## MUK11.15 – Nuclear transport factor 2 (NTF2) family protein in Arabidopsis thaliana

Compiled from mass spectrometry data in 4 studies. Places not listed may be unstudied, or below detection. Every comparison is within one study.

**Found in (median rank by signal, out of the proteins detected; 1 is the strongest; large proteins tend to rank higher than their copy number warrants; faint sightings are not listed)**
- seed	rank 3000 of 7800 (1 study)

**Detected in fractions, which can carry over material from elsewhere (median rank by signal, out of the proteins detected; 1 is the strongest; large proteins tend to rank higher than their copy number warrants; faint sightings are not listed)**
- seed, polysomes	rank 1000 of 5300 (1 study)
- seed, monosomes	rank 1900 of 6300 (1 study)

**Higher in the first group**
- var1-1 mutant vs wild type, under cold stress at 12 °C, in whole Arabidopsis thaliana plants: 2.7-fold (n=3)

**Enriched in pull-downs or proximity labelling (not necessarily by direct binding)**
- CASP1-TurboID vs cytosolic TurboID, in streptavidin pull-downs from roots of Arabidopsis thaliana seedlings fed biotin: quantified only in CASP1-TurboID (n=3)
- CASP1-TurboID vs plasma membrane TurboID (SYP122), in streptavidin pull-downs from roots of Arabidopsis thaliana seedlings fed biotin: quantified only in CASP1-TurboID (n=3)